Polar metabolites in faeces of young men living on the Chengdu plain (Homo sapiens), positive-ion targeted panel

Stool was collected from young adult male graduates of one medical college who had stayed on the Chengdu plain in Sichuan, at low altitude. They served as controls for classmates who moved to the Tibetan plateau. Faecal extracts were run on a targeted triple-quadrupole LC-MS/MS panel in positive ion mode, which mainly captures amino acids, nucleosides, amines and related small molecules from both the host and the gut bacteria.

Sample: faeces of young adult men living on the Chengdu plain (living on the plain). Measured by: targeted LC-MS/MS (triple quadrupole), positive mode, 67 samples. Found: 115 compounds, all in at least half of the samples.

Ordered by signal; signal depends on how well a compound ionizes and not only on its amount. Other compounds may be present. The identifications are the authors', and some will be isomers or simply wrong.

1. Isoleucine
2. trans-4-Hydroxyproline or Leucine
3. Phenylalanine
4. Valine
5. Glutamic acid
6. Adenosine
7. Guanidoacetic acid
8. Pyroglutamic acid
9. Pipecolic acid
10. Sphinganine
11. Cytosine or Histamine
12. Tryptophan
13. Isonicotinic acid or Nicotinic acid
14. Alanine
15. Betaine
16. Sarcosine
17. Proline
18. Agmatine
19. Methionine
20. Inosine
21. Spermidine
22. CAR 16:0
23. beta-Sitosterol
24. Lysine
25. 2'-Deoxyadenosine
26. Glutamine
27. Homoserine
28. Putrescine
29. Creatine
30. Indole-3-propionic acid
31. Threonine
32. Carnitine
33. Indole-3-acetic acid
34. Aspartic acid
35. Acetylcholine
36. Citrulline
37. AMP
38. Creatinine
39. Dehydrocholic acid
40. Arginine
41. Pyridoxal
42. GABA
43. 2,4-Diaminobutyric acid
44. Phosphoenolpyruvic acid
45. Uracil
46. Histidine
47. N-Acetylornithine
48. Daidzein
49. Tryptamine
50. Cytidine
51. Thymine
52. Deoxyguanosine
53. Aminoadipic acid
54. Arachidonic acid
55. Hypoxanthine
56. 5-Aminosalicylic acid
57. Histidinol
58. Choline
59. Adenine
60. Taurine
61. Biotin
62. N-Acetylglutamine
63. CAR 2:0
64. 3-Guanidinopropionic acid
65. 2-Aminoimidazole
66. Glycine
67. Dopamine
68. Normetanephrine
69. N-Acetylmethionine
70. Pyrogallol
71. 6-Aminocaproic acid
72. 5-Methylcytidine
73. Ornithine
74. Glycodeoxycholic acid
75. 5-Aminolevulinic acid
76. Eupatorin
77. Cysteic acid
78. UMP
79. Asparagine
80. Taurolithocholic acid
81. Serotonin
82. Taurohyodeoxycholic acid
83. Hydroxyphenylpyruvic acid
84. 8,11,14-Eicosatrienoic acid
85. Dimethyl 3,4-furandicarboxylate
86. CMP
87. IMP
88. Thiamine
89. Quercetin
90. Deoxycytidine
91. N-Acetylcysteine
92. Pyridoxal 5'-phosphate
93. Syringic acid
94. 5-Hydroxytryptophan
95. Carnosine
96. Homocysteine
97. GMP
98. Betaine aldehyde
99. dGMP
100. Cholesterol
101. 3-Indoleacrylic acid
102. dCMP
103. Caproic acid
104. Ascorbic acid
105. CAR 6:0
106. Glutathione
107. Protocatechualdehyde
108. Hippuric acid
109. 3-Phenylpropionylglycine
110. 3-Methylindole
111. Deoxyuridine
112. Salicyluric acid
113. S-Adenosylhomocysteine
114. Trimethoprim
115. Roxithromycin

Free branched-chain and aromatic amino acids lead the list, as expected for stool, where undigested protein is broken down by bacteria. Leucine cannot be told apart from trans-4-hydroxyproline here. Bacterial tryptophan products such as indole-3-propionic acid and indole-3-acetic acid are detected. Signal intensities from a targeted panel differ in response between compounds, so the ranking is only a rough guide to amounts.